PER1 Peroxidase 1 in Zea mays

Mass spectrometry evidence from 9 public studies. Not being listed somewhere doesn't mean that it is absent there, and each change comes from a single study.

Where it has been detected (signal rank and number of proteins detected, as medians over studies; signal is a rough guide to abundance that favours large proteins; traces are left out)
* embryo | no. 150 of 1400 (1 study)
* root (Zea mays with Herbaspirillum seropedicae) | no. 210 of 1000 (1 study)
* leaf | no. 360 of 1500 (1 study)
* root | no. 300 of 1000 (4 studies, 32 to 640)
* callus | no. 690 of 1100 (1 study)

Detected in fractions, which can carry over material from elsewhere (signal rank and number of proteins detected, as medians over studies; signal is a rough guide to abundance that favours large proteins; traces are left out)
* root, soluble fraction | no. 60 of 1100 (1 study)
* root apoplast, apoplastic fluid | no. 72 of 1200 (1 study)
* leaf, depleted of abundant proteins | no. 460 of 2100 (1 study)

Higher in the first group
* mature embryo vs immature embryo — mature zygotic embryos of maize Tuxpeño VS-535 vs immature zygotic embryos of maize Tuxpeño VS-535 — quantified only in Mature embryo (n=3)
* drought (10 days) vs well-watered, in inbred B73 — RuBisCO-depleted leaf extracts of maize inbred B73 — 1.5× (n=3)
* PEG osmotic stress vs control in tolerant line — leaves of popcorn maize seedlings of the osmotic-tolerant inbred line 1824-2 — 5.4× (n=3)
* PEG osmotic stress vs control in sensitive line — leaves of popcorn maize seedlings of the osmotic-sensitive inbred line 1877-3 — 6.2× (n=3)

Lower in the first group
* callus induced from mature embryo (one month) vs mature embryo — callus induced in culture from mature zygotic embryos of maize Tuxpeño VS-535 vs mature zygotic embryos of maize Tuxpeño VS-535 — 5.9× (n=3)
* low nitrogen (10% N) vs high nitrogen (100% N) — roots of popcorn inbred line L80 (low nitrogen use efficiency) at V6 stage — 4.6× (n=3)